**XP_020918477.1 neural cell adhesion molecule 1 isoform X26 in Sus scrofa**

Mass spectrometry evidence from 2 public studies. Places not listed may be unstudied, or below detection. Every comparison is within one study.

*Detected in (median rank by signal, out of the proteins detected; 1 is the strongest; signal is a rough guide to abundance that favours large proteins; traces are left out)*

  muscle satellite cells: #1600 of 2700 (1 study)
  skeletal muscle: #1400 of 2100 (1 study)

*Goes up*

  satellite cells isolated from skeletal muscle of 3-day-old pigs and expanded in culture; differentiated vs proliferating, DMD: 1.7-fold (n=4)